**ARFGAP1 ADP-ribosylation factor GTPase-activating protein 1, Macaca mulatta**

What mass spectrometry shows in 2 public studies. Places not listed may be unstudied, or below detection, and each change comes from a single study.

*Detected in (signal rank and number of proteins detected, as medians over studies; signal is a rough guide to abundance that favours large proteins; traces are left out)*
* superior temporal gyrus: #780 of 6000 (1 study)
* frontal pole: #850 of 6000 (1 study)
* supramarginal gyrus: #860 of 6200 (1 study)
* hippocampus: #1100 of 5800 (1 study)
* hypothalamus: #1200 of 6100 (1 study)
* entorhinal cortex: #810 of 1300 (1 study)
* pancreas: #2300 of 5300 (1 study)
* adrenal gland: #3200 of 7100 (1 study)
* thymus: #3600 of 6800 (1 study)
* fallopian tube: #3500 of 6400 (1 study)
* skin of back: #3200 of 5300 (1 study)
* spleen: #3700 of 6400 (1 study)
* ileocecum: #3400 of 5300 (1 study)
* liver: #3300 of 4900 (1 study)
* cecum: #4100 of 6500 (1 study)
* stomach: #4100 of 6600 (1 study)
* duodenum: #4100 of 5900 (1 study)